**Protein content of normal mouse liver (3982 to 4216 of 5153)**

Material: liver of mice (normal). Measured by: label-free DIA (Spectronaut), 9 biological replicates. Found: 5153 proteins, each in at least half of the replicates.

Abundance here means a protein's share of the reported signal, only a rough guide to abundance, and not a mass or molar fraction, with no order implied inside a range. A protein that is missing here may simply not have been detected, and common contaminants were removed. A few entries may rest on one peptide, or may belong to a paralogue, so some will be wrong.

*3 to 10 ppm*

| gene | name |
| --- | --- |
| Abcg5 | ATP-binding cassette sub-family G member 5 |
| Abhd2 | Monoacylglycerol lipase ABHD2 |
| Abhd4 | (Lyso)-N-acylphosphatidylethanolamine lipase |
| Ablim1 | Actin-binding LIM protein 1 |
| Adam10 | Disintegrin and metalloproteinase domain-containing protein 10 |
| Akap9 | A-kinase anchor protein 9 |
| Akt1s1 | Proline-rich AKT1 substrate 1 |
| Angel2 | Protein angel homolog 2 |
| Ankrd28 | Serine/threonine-protein phosphatase 6 regulatory ankyrin repeat subunit A |
| Armc8 | Armadillo repeat-containing protein 8 |
| Armt1 | Damage-control phosphatase ARMT1 |
| Arrb2 | Beta-arrestin-2 |
| Ascc2 | Activating signal cointegrator 1 complex subunit 2 |
| Atp2b4 | Plasma membrane calcium-transporting ATPase 4 |
| B4gat1 | Beta-1,4-glucuronyltransferase 1 |
| Bad | Bcl2-associated agonist of cell death |
| Bag1 | BAG family molecular chaperone regulator 1 |
| Bag4 | BAG family molecular chaperone regulator 4 |
| Bcam | Basal cell adhesion molecule |
| Bckdk | Branched-chain alpha-ketoacid dehydrogenase kinase |
| C1ra | Complement C1r-A subcomponent |
| C1rl | Complement C1r subcomponent-like protein |
| Camp | Cathelicidin antimicrobial peptide |
| Casp9 | Caspase-9 |
| Ccdc134 | Coiled-coil domain-containing protein 134 |
| Cd163 | Scavenger receptor cysteine-rich type 1 protein M130 |
| Cdk11b | Cyclin-dependent kinase 11B |
| Cebpb | CCAAT/enhancer-binding protein beta |
| Celf2 | CUGBP Elav-like family member 2 |
| Cert1 | Ceramide transfer protein |
| Chuk | Inhibitor of nuclear factor kappa-B kinase subunit alpha |
| Ckap5 | Cytoskeleton-associated protein 5 |
| Clec4g | C-type lectin domain family 4 member G |
| Cln8 | Protein CLN8 |
| Clptm1l | Lipid scramblase CLPTM1L |
| Cmtr1 | Cap-specific mRNA (nucleoside-2'-O-)-methyltransferase 1 |
| Cnot9 | CCR4-NOT transcription complex subunit 9 |
| Copz2 | Coatomer subunit zeta-2 |
| Cpeb2 | Cytoplasmic polyadenylation element-binding protein 2 |
| Cpsf1 | Cleavage and polyadenylation specificity factor subunit 1 |
| Cpsf2 | Cleavage and polyadenylation specificity factor subunit 2 |
| Cpsf3 | Cleavage and polyadenylation specificity factor subunit 3 |
| Ctcf | Transcriptional repressor CTCF |
| Ctif | CBP80/20-dependent translation initiation factor |
| Cyfip2 | Cytoplasmic FMR1-interacting protein 2 |
| Cyp17a1 | Steroid 17-alpha-hydroxylase/17,20 lyase |
| Dab2 | Disabled homolog 2 |
| Dars2 | Aspartate--tRNA ligase, mitochondrial |
| Dcaf1 | DDB1- and CUL4-associated factor 1 |
| Dctn5 | Dynactin subunit 5 |
| Dctpp1 | dCTP pyrophosphatase 1 |
| Ddx51 | ATP-dependent RNA helicase DDX51 |
| Dennd5b | DENN domain-containing protein 5B |
| Dffa | DNA fragmentation factor subunit alpha |
| Dnah17 | Dynein axonemal heavy chain 17 |
| Dnph1 | 5-hydroxymethyl-dUMP N-hydrolase |
| Dop1b | Protein DOP1B |
| Dpep1 | Dipeptidase 1 |
| Dym | Dymeclin |
| Eif4e2 | Eukaryotic translation initiation factor 4E type 2 |
| Eif4ebp2 | Eukaryotic translation initiation factor 4E-binding protein 2 |
| Eipr1 | EARP and GARP complex-interacting protein 1 |
| Elmod2 | ELMO domain-containing protein 2 |
| Elovl1 | Very long chain fatty acid elongase 1 |
| Emd | Emerin |
| Erlec1 | Endoplasmic reticulum lectin 1 |
| Esam | Endothelial cell-selective adhesion molecule |
| Exoc2 | Exocyst complex component 2 |
| Exoc4 | Exocyst complex component 4 |
| Exoc7 | Exocyst complex component 7 |
| Exosc10 | Exosome complex component 10 |
| Exosc5 | Exosome complex component RRP46 |
| Fam114a1 | Protein Noxp20 |
| Fastkd2 | FAST kinase domain-containing protein 2, mitochondrial |
| Fbln1 | Fibulin-1 |
| Fbxl20 | F-box/LRR-repeat protein 20 |
| Fyttd1 | UAP56-interacting factor |
| Gdap2 | Ganglioside-induced differentiation-associated protein 2 |
| Glyr1 | Cytokine-like nuclear factor N-PAC |
| Gmds | GDP-mannose 4,6 dehydratase |
| Grb14 | Growth factor receptor-bound protein 14 |
| Gripap1 | GRIP1-associated protein 1 |
| Gvin1 | Interferon-induced very large GTPase 1 |
| H2-Ab1 | H-2 class II histocompatibility antigen, A beta chain |
| Hbb-bh1 | Hemoglobin subunit beta-H1 |
| Hdac2 | Histone deacetylase 2 |
| Hdac6 | Protein deacetylase HDAC6 |
| Hectd3 | E3 ubiquitin-protein ligase HECTD3 |
| Herpud1 | Homocysteine-responsive endoplasmic reticulum-resident ubiquitin-like domain member 1 protein |
| Hip1r | Huntingtin-interacting protein 1-related protein |
| Hook1 | Protein Hook homolog 1 |
| Hook2 | Protein Hook homolog 2 |
| Hspa14 | Heat shock 70 kDa protein 14 |
| Htatsf1 | 17S U2 SnRNP complex component HTATSF1 |
| Ifi204 | Interferon-activable protein 204 |
| Igfals | Insulin-like growth factor-binding protein complex acid labile subunit |
| Ik | Protein Red |
| Ikbkb | Inhibitor of nuclear factor kappa-B kinase subunit beta |
| Ilkap | Integrin-linked kinase-associated serine/threonine phosphatase 2C |
| Itgb2 | Integrin beta-2 |
| Itgb5 | Integrin beta-5 |
| Itsn2 | Intersectin-2 |
| Kif1b | Kinesin-like protein KIF1B |
| Kif21a | Kinesin-like protein KIF21A |
| Kpna2 | Importin subunit alpha-1 |
| Lage3 | EKC/KEOPS complex subunit Lage3 |
| Lamtor5 | Ragulator complex protein LAMTOR5 |
| Lipe | Hormone-sensitive lipase |
| Lnpk | Endoplasmic reticulum junction formation protein lunapark |
| Magi3 | Membrane-associated guanylate kinase, WW and PDZ domain-containing protein 3 |
| Masp1 | Mannan-binding lectin serine protease 1 |
| Mblac2 | Acyl-coenzyme A thioesterase MBLAC2 |
| Mcm4 | DNA replication licensing factor MCM4 |
| Mcur1 | Mitochondrial calcium uniporter regulator 1 |
| Mfsd3 | Major facilitator superfamily domain-containing protein 3 |
| Mif4gd | MIF4G domain-containing protein |
| Mipep | Mitochondrial intermediate peptidase |
| Mndal | Myeloid cell nuclear differentiation antigen-like protein |
| Mpdz | Multiple PDZ domain protein |
| Mrpl57 | Large ribosomal subunit protein mL63 |
| Msh2 | DNA mismatch repair protein Msh2 |
| Msr1 | Macrophage scavenger receptor types I and II |
| Mt1 | Metallothionein-1 |
| Mthfd1l | Monofunctional C1-tetrahydrofolate synthase, mitochondrial |
| Mtor | Serine/threonine-protein kinase mTOR |
| Ncbp2 | Nuclear cap-binding protein subunit 2 |
| Ndrg3 | Protein NDRG3 |
| Nfyc | Nuclear transcription factor Y subunit gamma |
| Nherf2 | Na(+)/H(+) exchange regulatory cofactor NHE-RF2 |
| Npm3 | Nucleoplasmin-3 |
| Nptn | Neuroplastin |
| Nrde2 | Nuclear exosome regulator NRDE2 |
| Nup107 | Nuclear pore complex protein Nup107 |
| Nup214 | Nuclear pore complex protein Nup214 |
| Otud4 | OTU domain-containing protein 4 |
| Ovca2 | Esterase OVCA2 |
| Pard3 | Partitioning defective 3 homolog |
| Pawr | PRKC apoptosis WT1 regulator protein |
| Pck2 | Phosphoenolpyruvate carboxykinase [GTP], mitochondrial |
| Pelp1 | Proline-, glutamic acid- and leucine-rich protein 1 |
| Pex10 | Peroxisome biogenesis factor 10 |
| Pfdn5 | Prefoldin subunit 5 |
| Pgm2l1 | Glucose 1,6-bisphosphate synthase |
| Phldb2 | Pleckstrin homology-like domain family B member 2 |
| Pigt | GPI-anchor transamidase component PIGT |
| Pip4k2b | Phosphatidylinositol 5-phosphate 4-kinase type-2 beta |
| Plek | Pleckstrin |
| Plod3 | Multifunctional procollagen lysine hydroxylase and glycosyltransferase LH3 |
| Podxl | Podocalyxin |
| Pofut1 | GDP-fucose protein O-fucosyltransferase 1 |
| Polr2b | DNA-directed RNA polymerase II subunit RPB2 |
| Ppfibp1 | Liprin-beta-1 |
| Ppih | Peptidyl-prolyl cis-trans isomerase H |
| Ppp2r2d | Serine/threonine-protein phosphatase 2A 55 kDa regulatory subunit B delta isoform |
| Ppp4r3a | Serine/threonine-protein phosphatase 4 regulatory subunit 3A |
| Ppp6r2 | Serine/threonine-protein phosphatase 6 regulatory subunit 2 |
| Prkaa1 | 5'-AMP-activated protein kinase catalytic subunit alpha-1 |
| Prkab1 | 5'-AMP-activated protein kinase subunit beta-1 |
| Pycard | Apoptosis-associated speck-like protein containing a CARD |
| Pyroxd2 | Pyridine nucleotide-disulfide oxidoreductase domain-containing protein 2 |
| Rab12 | Ras-related protein Rab-12 |
| Rab24 | Ras-related protein Rab-24 |
| Rab30 | Ras-related protein Rab-30 |
| Rabl6 | Rab-like protein 6 |
| Rbm27 | RNA-binding protein 27 |
| Rcbtb1 | RCC1 and BTB domain-containing protein 1 |
| Rcn1 | Reticulocalbin-1 |
| Rcn2 | Reticulocalbin-2 |
| Renbp | N-acylglucosamine 2-epimerase |
| Rimoc1 | RAB7A-interacting MON1-CCZ1 complex subunit 1 |
| Rnf181 | E3 ubiquitin-protein ligase RNF181 |
| Rp2 | Protein XRP2 |
| Rps6ka1 | Ribosomal protein S6 kinase alpha-1 |
| Rptor | Regulatory-associated protein of mTOR |
| Rpusd3 | Mitochondrial mRNA pseudouridine synthase Rpusd3 |
| RtcA | RNA 3'-terminal phosphate cyclase |
| Saraf | Store-operated calcium entry-associated regulatory factor |
| Scfd2 | Sec1 family domain-containing protein 2 |
| Sdf2 | Stromal cell-derived factor 2 |
| Serpine2 | Glia-derived nexin |
| Sf3b5 | Splicing factor 3B subunit 5 |
| Sh3glb2 | Endophilin-B2 |
| Sigirr | Single Ig IL-1-related receptor |
| Sirt4 | NAD-dependent protein lipoamidase sirtuin-4, mitochondrial |
| Skic8 | Superkiller complex protein 8 |
| Slc20a2 | Sodium-dependent phosphate transporter 2 |
| Slc22a5 | Organic cation/carnitine transporter 2 |
| Slc23a1 | Solute carrier family 23 member 1 |
| Slc25a51 | Mitochondrial nicotinamide adenine dinucleotide transporter SLC25A51 |
| Slc39a11 | Zinc transporter ZIP11 |
| Slc44a1 | Choline transporter-like protein 1 |
| Slc47a1 | Multidrug and toxin extrusion protein 1 |
| Smpd1 | Sphingomyelin phosphodiesterase |
| Sptlc2 | Serine palmitoyltransferase 2 |
| St6gal1 | Beta-galactoside alpha-2,6-sialyltransferase 1 |
| Stambp | STAM-binding protein |
| Stard4 | StAR-related lipid transfer protein 4 |
| Stk38 | Serine/threonine-protein kinase 38 |
| Stra6l | Stimulated by retinoic acid gene 6 protein-like |
| Strip1 | Striatin-interacting protein 1 |
| Stx4 | Syntaxin-4 |
| Stxbp1 | Syntaxin-binding protein 1 |
| Sun2 | SUN domain-containing protein 2 |
| Synrg | Synergin gamma |
| Tbc1d24 | TBC1 domain family member 24 |
| Tbc1d8b | TBC1 domain family member 8B |
| Tcf25 | Ribosome quality control complex subunit TCF25 |
| Tfip11 | Tuftelin-interacting protein 11 |
| Thyn1 | Thymocyte nuclear protein 1 |
| Tmem186 | Transmembrane protein 186 |
| Tmem259 | Membralin |
| Tom1l2 | TOM1-like protein 2 |
| Top3b | DNA topoisomerase 3-beta-1 |
| Tprg1l | Tumor protein p63-regulated gene 1-like protein |
| Tradd | Tumor necrosis factor receptor type 1-associated DEATH domain protein |
| Trappc11 | Trafficking protein particle complex subunit 11 |
| Trappc12 | Trafficking protein particle complex subunit 12 |
| Trappc6b | Trafficking protein particle complex subunit 6B |
| Trip4 | Activating signal cointegrator 1 |
| Trmt6 | tRNA (adenine(58)-N(1))-methyltransferase non-catalytic subunit TRM6 |
| Ttc1 | Tetratricopeptide repeat protein 1 |
| Ttc7a | Tetratricopeptide repeat protein 7A |
| Ube4b | Ubiquitin conjugation factor E4 B |
| Upp1 | Uridine phosphorylase 1 |
| Use1 | Vesicle transport protein USE1 |
| Vav2 | Guanine nucleotide exchange factor VAV2 |
| Vnn3 | Vascular non-inflammatory molecule 3 |
| Vps51 | Vacuolar protein sorting-associated protein 51 homolog |
| Vrk1 | Serine/threonine-protein kinase VRK1 |
| Washc2 | WASH complex subunit 2 |
| Wbp11 | WW domain-binding protein 11 |
| Wdr81 | WD repeat-containing protein 81 |
| Zhx3 | Zinc fingers and homeoboxes protein 3 |
| Znfx1 | NFX1-type zinc finger-containing protein 1 |
| Znrf2 | E3 ubiquitin-protein ligase ZNRF2 |